Probable glycine dehydrogenase (decarboxylating) subunit 2 (gcvPB) in Francisella tularensis

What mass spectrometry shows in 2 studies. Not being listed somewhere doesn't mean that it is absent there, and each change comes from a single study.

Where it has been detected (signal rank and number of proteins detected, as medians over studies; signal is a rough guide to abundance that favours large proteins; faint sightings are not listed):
cultured cells; #210 of 1300 (1 study)

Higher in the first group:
lpxD1 null mutant vs wild type, both at 21 °C [membrane-enriched fraction of Francisella tularensis subsp. novicida U112 cultures]: 1.8x (n=3)

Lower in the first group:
lpxD1 null mutant vs wild type, both at 18 °C [membrane-enriched fraction of Francisella tularensis subsp. novicida U112 cultures]: 1.6x (n=3)
lpxL null mutant vs wild type, both at 21 °C [membrane-enriched fraction of Francisella tularensis subsp. novicida U112 cultures]: 1.6x (n=3)